ftz-f1, Nuclear hormone receptor FTZ-F1 in Drosophila melanogaster [P33244]

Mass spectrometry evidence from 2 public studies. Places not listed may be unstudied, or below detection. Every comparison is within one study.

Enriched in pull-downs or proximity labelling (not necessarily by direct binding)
• meta-loop anchor L34_A39 DNA vs control DNA pull-down [DNA pull-downs of in vitro assembled chromatin from Drosophila melanogaster embryo extract incubated with adult head nuclear extract]: 7.3-fold (n=3)
• meta-loop anchor L34_A42 DNA vs control DNA pull-down [DNA pull-downs of in vitro assembled chromatin from Drosophila melanogaster embryo extract incubated with adult head nuclear extract]: 4.1-fold (n=3)

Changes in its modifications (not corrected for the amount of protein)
• K624 SUMOylation (diGly remnant on lysine) (P33244): 6xHis-SUMO-TR pull-down vs wild-type control pull-down [ovaries of adult Drosophila melanogaster, Ni-affinity purified and K-GG enriched]: quantified only in His-SUMO (n=3)
• K858 SUMOylation (diGly remnant on lysine) (P33244): 6xHis-SUMO-TR pull-down vs wild-type control pull-down [ovaries of adult Drosophila melanogaster, Ni-affinity purified and K-GG enriched]: 7.7-fold higher (n=3)